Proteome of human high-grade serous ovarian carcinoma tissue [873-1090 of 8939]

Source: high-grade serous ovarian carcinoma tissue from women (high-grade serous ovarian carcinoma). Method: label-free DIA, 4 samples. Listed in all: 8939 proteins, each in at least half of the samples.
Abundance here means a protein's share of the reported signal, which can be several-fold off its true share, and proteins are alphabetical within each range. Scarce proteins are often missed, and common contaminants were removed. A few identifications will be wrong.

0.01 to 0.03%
• ABHD14B (Putative protein-lysine deacylase ABHD14B)
• ACADVL (Very long-chain specific acyl-CoA dehydrogenase, mitochondrial)
• ACOT2 (Acyl-coenzyme A thioesterase 2, mitochondrial)
• ACTN1 (Alpha-actinin-1)
• AHSA1 (Activator of 90 kDa heat shock protein ATPase homolog 1)
• AIMP2 (Aminoacyl tRNA synthase complex-interacting multifunctional protein 2)
• AK4 (Adenylate kinase 4, mitochondrial)
• ALDH1A1 (Aldehyde dehydrogenase 1A1)
• AP2A1 (AP-2 complex subunit alpha-1)
• AP2M1 (AP-2 complex subunit mu)
• AP2S1 (AP-2 complex subunit sigma)
• APCS (Serum amyloid P-component)
• APEH (Acylamino-acid-releasing enzyme)
• ARHGDIB (Rho GDP-dissociation inhibitor 2)
• ARPC5L (Actin-related protein 2/3 complex subunit 5-like protein)
• ATP5F1EP2 (ATP synthase subunit epsilon-like protein, mitochondrial)
• BGN (Biglycan)
• BOLA2 (BolA-like protein 2)
• BZW1 (eIF5-mimic protein 2)
• C11orf54 (Ester hydrolase C11orf54)
• C1QA (Complement C1q subcomponent subunit A)
• C1QC (Complement C1q subcomponent subunit C)
• CAD (Multifunctional protein CAD)
• CAPN2 (Calpain-2 catalytic subunit)
• CAPZA2 (F-actin-capping protein subunit alpha-2)
• CARHSP1 (Calcium-regulated heat-stable protein 1)
• CD151 (CD151 antigen)
• CHMP4B (Charged multivesicular body protein 4b)
• COL1A2 (Collagen alpha-2(I) chain)
• COMT (Catechol O-methyltransferase)
• COPE (Coatomer subunit epsilon)
• CORO1B (Coronin-1B)
• CRYZ (Quinone oxidoreductase)
• CTBP1 (C-terminal-binding protein 1)
• CUTA (Protein CutA)
• CYRIB (CYFIP-related Rac1 interactor B)
• DCTN2 (Dynactin subunit 2)
• DDX1 (ATP-dependent RNA helicase DDX1)
• DLAT (Dihydrolipoyllysine-residue acetyltransferase component of pyruvate dehydrogenase complex, mitochondrial)
• DNAJA2 (DnaJ homolog subfamily A member 2)
• DPY30 (Protein dpy-30 homolog)
• DSP (Desmoplakin)
• ECH1 (Delta(3,5)-Delta(2,4)-dienoyl-CoA isomerase, mitochondrial)
• ECI1 (Enoyl-CoA delta isomerase 1, mitochondrial)
• EIF1AX (Eukaryotic translation initiation factor 1A, X-chromosomal)
• EIF2S2 (Eukaryotic translation initiation factor 2 subunit 2)
• EIF3A (Eukaryotic translation initiation factor 3 subunit A)
• EIF4E (Eukaryotic translation initiation factor 4E)
• EIF4G1 (Eukaryotic translation initiation factor 4 gamma 1)
• ELAVL1 (ELAV-like protein 1)
• ELOB (Elongin-B)
• ELOC (Elongin-C)
• ENAH (Protein enabled homolog)
• ERO1A (ERO1-like protein alpha)
• ETF1 (Eukaryotic peptide chain release factor subunit 1)
• ETHE1 (Persulfide dioxygenase ETHE1, mitochondrial)
• F13A1 (Coagulation factor XIII A chain)
• F2 (Prothrombin)
• FIS1 (Mitochondrial fission 1 protein)
• FKBP4 (Peptidyl-prolyl cis-trans isomerase FKBP4)
• GARS1 (Glycine--tRNA ligase)
• GDI1 (Rab GDP dissociation inhibitor alpha)
• GMFB (Glia maturation factor beta)
• GNAS (Guanine nucleotide-binding protein G(s) subunit alpha isoforms short)
• GNPDA1 (Glucosamine-6-phosphate deaminase 1)
• GORASP2 (Golgi reassembly-stacking protein 2)
• GOT1 (Aspartate aminotransferase, cytoplasmic)
• GPD2 (Glycerol-3-phosphate dehydrogenase, mitochondrial)
• GSPT2 (Eukaryotic peptide chain release factor GTP-binding subunit ERF3B)
• GSR (Glutathione reductase, mitochondrial)
• GSS (Glutathione synthetase)
• GSTM2 (Glutathione S-transferase Mu 2)
• GUSB (Beta-glucuronidase)
• H1-10 (Histone H1.10)
• HARS1 (Histidine--tRNA ligase, cytoplasmic)
• HDAC2 (Histone deacetylase 2)
• HDLBP (Vigilin)
• HEXB (Beta-hexosaminidase subunit beta)
• HIBADH (3-hydroxyisobutyrate dehydrogenase, mitochondrial)
• HINT2 (Adenosine 5'-monophosphoramidase HINT2)
• HLA-G (HLA class I histocompatibility antigen, alpha chain G)
• HLA-H (Putative HLA class I histocompatibility antigen, alpha chain H)
• HPRT1 (Hypoxanthine-guanine phosphoribosyltransferase)
• HSP90AB4P (Putative heat shock protein HSP 90-beta 4)
• HSPA4 (Heat shock 70 kDa protein 4)
• IDH3A (Isocitrate dehydrogenase [NAD] subunit alpha, mitochondrial)
• IGHV3-74 (Immunoglobulin heavy variable 3-74)
• IVD (Isovaleryl-CoA dehydrogenase, mitochondrial)
• JPT1 (Jupiter microtubule associated homolog 1)
• JUP (Junction plakoglobin)
• KCTD12 (BTB/POZ domain-containing protein KCTD12)
• KRAS (GTPase KRas)
• LANCL1 (Glutathione S-transferase LANCL1)
• LARS1 (Leucine--tRNA ligase, cytoplasmic)
• LPP (Lipoma-preferred partner)
• LUC7L2 (Putative RNA-binding protein Luc7-like 2)
• LYPLA1 (Acyl-protein thioesterase 1)
• MACROH2A1 (Core histone macro-H2A.1)
• MAGOH/MAGOHB (Protein mago nashi homolog)
• MANF (Mesencephalic astrocyte-derived neurotrophic factor)
• MAPK14 (Mitogen-activated protein kinase 14)
• MAT2A (S-adenosylmethionine synthase isoform type-2)
• MATR3 (Matrin-3)
• MCMBP (Mini-chromosome maintenance complex-binding protein)
• MESD (LRP chaperone MESD)
• MTAP (S-methyl-5'-thioadenosine phosphorylase)
• MTDH (Protein LYRIC)
• MYH10 (Myosin-10)
• NAGK (N-acetyl-D-glucosamine kinase)
• NARS1 (Asparagine--tRNA ligase, cytoplasmic)
• NAT10 (RNA cytidine acetyltransferase)
• NDUFA2 (NADH dehydrogenase [ubiquinone] 1 alpha subcomplex subunit 2)
• NDUFB10 (NADH dehydrogenase [ubiquinone] 1 beta subcomplex subunit 10)
• NDUFS1 (NADH-ubiquinone oxidoreductase 75 kDa subunit, mitochondrial)
• NNMT (Nicotinamide N-methyltransferase)
• NQO1 (NAD(P)H dehydrogenase [quinone] 1)
• NUCKS1 (Nuclear ubiquitous casein and cyclin-dependent kinase substrate 1)
• NUDT21 (Cleavage and polyadenylation specificity factor subunit 5)
• NUDT5 (ADP-sugar pyrophosphatase)
• OGDH (2-oxoglutarate dehydrogenase complex component E1)
• OLA1 (Obg-like ATPase 1)
• OSTC (Oligosaccharyltransferase complex subunit OSTC)
• PARP1 (Poly [ADP-ribose] polymerase 1)
• PARP4 (Protein mono-ADP-ribosyltransferase PARP4)
• PCMT1 (Protein-L-isoaspartate(D-aspartate) O-methyltransferase)
• PFDN2 (Prefoldin subunit 2)
• PFDN5 (Prefoldin subunit 5)
• PGM2 (Phosphopentomutase)
• PGRMC2 (Membrane-associated progesterone receptor component 2)
• PLCD1 (1-phosphatidylinositol 4,5-bisphosphate phosphodiesterase delta-1)
• PLG (Plasminogen)
• PLP2 (Proteolipid protein 2)
• PNP (Purine nucleoside phosphorylase)
• POSTN (Periostin)
• PPL (Periplakin)
• PPP1CA (Serine/threonine-protein phosphatase PP1-alpha catalytic subunit)
• PPP1R14B (Protein phosphatase 1 regulatory subunit 14B)
• PRKACA (cAMP-dependent protein kinase catalytic subunit alpha)
• PRMT1 (Protein arginine N-methyltransferase 1)
• PRPF6 (Pre-mRNA-processing factor 6)
• PSMA5 (Proteasome subunit alpha type-5)
• PSMB10 (Proteasome subunit beta type-10)
• PSMB2 (Proteasome subunit beta type-2)
• PSMB4 (Proteasome subunit beta type-4)
• PSMB8 (Proteasome subunit beta type-8)
• PSMB9 (Proteasome subunit beta type-9)
• PSMC2 (26S proteasome regulatory subunit 7)
• PSMC3 (26S proteasome regulatory subunit 6A)
• PSMC4 (26S proteasome regulatory subunit 6B)
• PSMC5 (26S proteasome regulatory subunit 8)
• PSMD2 (26S proteasome non-ATPase regulatory subunit 2)
• PSMD8 (26S proteasome non-ATPase regulatory subunit 8)
• PUF60 (Poly(U)-binding-splicing factor PUF60)
• QARS1 (Glutamine--tRNA ligase)
• QPRT (Nicotinate-nucleotide pyrophosphorylase [carboxylating])
• RAB8A (Ras-related protein Rab-8A)
• RALB (Ras-related protein Ral-B)
• RALY (RNA-binding protein Raly)
• RBP1 (Retinol-binding protein 1)
• RDX (Radixin)
• RNPEP (Aminopeptidase B)
• RPA1 (Replication protein A 70 kDa DNA-binding subunit)
• RPL37A (Large ribosomal subunit protein eL43)
• RPS29 (Small ribosomal subunit protein uS14)
• RRBP1 (Ribosome-binding protein 1)
• RSU1 (Ras suppressor protein 1)
• RUVBL2 (RuvB-like 2)
• SAMHD1 (Deoxynucleoside triphosphate triphosphohydrolase SAMHD1)
• SBDS (Ribosome maturation protein SBDS)
• SCRN1 (Secernin-1)
• SEC11A (Signal peptidase complex catalytic subunit SEC11A)
• SEC61G (Protein transport protein Sec61 subunit gamma)
• SEPTIN3 (Neuronal-specific septin-3)
• SERPINB1 (Leukocyte elastase inhibitor)
• SF3B3 (Splicing factor 3B subunit 3)
• SGPL1 (Sphingosine-1-phosphate lyase 1)
• SLC25A11 (Mitochondrial 2-oxoglutarate/malate carrier protein)
• SLC25A13 (Electrogenic aspartate/glutamate antiporter SLC25A13, mitochondrial)
• SLIRP (SRA stem-loop-interacting RNA-binding protein, mitochondrial)
• SMAP (Small acidic protein)
• SNRPB2 (U2 small nuclear ribonucleoprotein B'')
• SNRPD1 (Small nuclear ribonucleoprotein Sm D1)
• SNX12 (Sorting nexin-12)
• SNX2 (Sorting nexin-2)
• SNX3 (Sorting nexin-3)
• SOD2 (Superoxide dismutase [Mn], mitochondrial)
• SPARC (SPARC)
• SRP72 (Signal recognition particle subunit SRP72)
• SRRT (Serrate RNA effector molecule homolog)
• SRSF11 (Serine/arginine-rich splicing factor 11)
• SRSF6 (Serine/arginine-rich splicing factor 6)
• TARS1 (Threonine--tRNA ligase 1, cytoplasmic)
• TECR (Very-long-chain enoyl-CoA reductase)
• TFAM (Transcription factor A, mitochondrial)
• TFRC (Transferrin receptor protein 1)
• TM9SF3 (Transmembrane 9 superfamily member 3)
• TMEM205 (Transmembrane protein 205)
• TMEM43 (Transmembrane protein 43)
• TMX1 (Thioredoxin-related transmembrane protein 1)
• TOMM20 (Mitochondrial import receptor subunit TOM20 homolog)
• TOMM34 (Mitochondrial import receptor subunit TOM34)
• TOMM40 (Mitochondrial import receptor subunit TOM40 homolog)
• TPD52 (Tumor protein D52)
• TRA2B (Transformer-2 protein homolog beta)
• TSNAX (Translin-associated protein X)
• TST (Thiosulfate sulfurtransferase)
• TXNDC12 (Thioredoxin domain-containing protein 12)
• TXNRD1 (Thioredoxin reductase 1, cytoplasmic)
• U2AF2 (Splicing factor U2AF 65 kDa subunit)
• U2SURP (U2 snRNP-associated SURP motif-containing protein)
• UBA6 (Ubiquitin-like modifier-activating enzyme 6)
• UBE2K (Ubiquitin-conjugating enzyme E2 K)
• UFM1 (Ubiquitin-fold modifier 1)
• UGDH (UDP-glucose 6-dehydrogenase)
• UGGT1 (UDP-glucose:glycoprotein glucosyltransferase 1)
• UGT8 (2-hydroxyacylsphingosine 1-beta-galactosyltransferase)
• UQCRFS1 (Cytochrome b-c1 complex subunit Rieske, mitochondrial)
• XPO5 (Exportin-5)